Myelin protein zero like 1 (MPZL1) in Sus scrofa [A0A4X1V924]

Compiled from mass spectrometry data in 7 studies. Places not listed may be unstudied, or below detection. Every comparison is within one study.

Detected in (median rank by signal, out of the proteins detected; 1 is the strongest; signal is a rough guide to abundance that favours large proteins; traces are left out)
cerebrospinal fluid	#360 of 740 (1 study)
lung	#2400 of 4600 (1 study)
pancreatic ductal organoids	#3800 of 8300 (1 study)
pituitary gland	#3500 of 6400 (1 study)
anterior pituitary cells	#4000 of 6400 (1 study)
pancreas	#4200 of 6900 (1 study)

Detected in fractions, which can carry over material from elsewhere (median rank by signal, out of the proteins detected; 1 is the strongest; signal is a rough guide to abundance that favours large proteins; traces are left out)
gastric parietal cells, stimulation-associated vesicles	#720 of 2400 (1 study)